Title: glgX (Glycogen debranching enzyme) in Yersinia pestis [Q8ZA76]

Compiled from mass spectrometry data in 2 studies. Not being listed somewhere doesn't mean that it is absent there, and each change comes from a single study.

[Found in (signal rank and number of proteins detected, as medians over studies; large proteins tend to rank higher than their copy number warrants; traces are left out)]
* cultured cells | rank 1100 of 1600 (1 study)

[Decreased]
* Yersinia pestis KIM10+ grown in LB broth at 21 °C to mid-exponential phase | hdfR deletion vs wild type, grown at 21 °C | 1.5-fold (n=5)
* Yersinia pestis KIM10+ grown in LB broth at 37 °C to mid-exponential phase | hdfR deletion vs wild type, grown at 37 °C | 1.8-fold (n=5)